# TLL2 (Tolloid-like protein 2) in Homo sapiens

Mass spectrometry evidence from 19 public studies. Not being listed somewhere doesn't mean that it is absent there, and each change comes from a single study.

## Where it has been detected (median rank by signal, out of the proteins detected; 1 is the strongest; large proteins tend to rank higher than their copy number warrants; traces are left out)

• RD cells [no. 1100 of 5100 (1 study)]
• HSMM-C3 cells [no. 2400 of 4100 (1 study)]
• RH36 cells [no. 2600 of 4300 (1 study)]
• MAST109 cells [no. 3800 of 8700 (1 study)]
• Mast97 cells [no. 4000 of 8700 (1 study)]
• induced neurons [no. 4200 of 7800 (2 studies, 2900 to 5600)]
• Hs 578T cells [no. 3600 of 5500 (1 study)]
• mesenchymal stem cells [no. 4000 of 6300 (1 study)]
• pleura [no. 3900 of 5500 (1 study)]
• iPSC-derived endothelial cells [no. 4500 of 6700 (1 study)]
• NCI-H660 cells [no. 5700 of 9500 (1 study)]
• head and neck squamous cell carcinoma tumor [no. 6200 of 9200 (1 study)]

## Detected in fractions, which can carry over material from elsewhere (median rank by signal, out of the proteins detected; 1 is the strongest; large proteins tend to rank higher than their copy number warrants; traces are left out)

• brain microvascular endothelial cells, extracellular vesicles [no. 590 of 2900 (1 study)]
• mesenchymal stromal cells, extracellular vesicles [no. 540 of 2200 (1 study)]
• ASC52telo cells, extracellular vesicles [no. 790 of 3700 (1 study)]

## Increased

• primary human brain microvascular endothelial cells expanded in culture; 100 µM paraquat (24 h) vs untreated: 2.7x (n=3)
• human HFFF-TERT fibroblasts; MG132 (from 2 h after infection) vs no MG132, in vaccinia virus infection at 12 h: 1.4x (n=3)
• decellularized extracellular matrix deposited by iPSC-derived cardiac fibroblasts; pro-fibrotic conditions (no bFGF, higher seeding density) vs control (bFGF): 2.8x (n=3)
• human induced pluripotent stem cells differentiated into keratinocytes in culture; day 17 of differentiation vs day 0: quantified only in Day 17 (n=5)
• human MDA-MB-231 breast cancer cells; palbociclib (7 days) vs DMSO, in serum-containing medium: 2x (n=2)
• human MDA-MB-231 breast cancer cells; palbociclib (7 days) vs DMSO, serum-free medium for the last 24 h: 1.6x (n=3)

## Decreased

• human RD embryonal rhabdomyosarcoma cells; STAU1 knockdown vs control: 8.3x (n=3)

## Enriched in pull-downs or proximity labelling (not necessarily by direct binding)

• streptavidin pull-downs of newly synthesized extracellular matrix proteins from human NCI-H358 lung carcinoma cells grown in decellularized rat lung scaffolds; Ac4GalNAz-labelled pull-down vs vehicle (DMSO) pull-down: quantified only in scaffold Ac4GalNAz (n=3)